# XP_003482544.2 60S ribosomal protein L27a, Sus scrofa

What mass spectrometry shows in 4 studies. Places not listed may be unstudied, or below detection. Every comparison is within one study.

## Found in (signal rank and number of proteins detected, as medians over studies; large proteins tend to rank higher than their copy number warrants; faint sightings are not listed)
  muscle satellite cells; #160 of 2700 (1 study)
  skeletal muscle (thigh); #480 of 1700 (1 study)
  skeletal muscle (upper arm); #480 of 1600 (1 study)
  skeletal muscle; #520 of 1800 (2 studies)
  maxillary alveolar bone; #280 of 430 (1 study)
  heart; #580 of 1700 (1 study)
  triceps brachii muscle; #500 of 950 (1 study)
  biceps femoris muscle; #520 of 910 (1 study)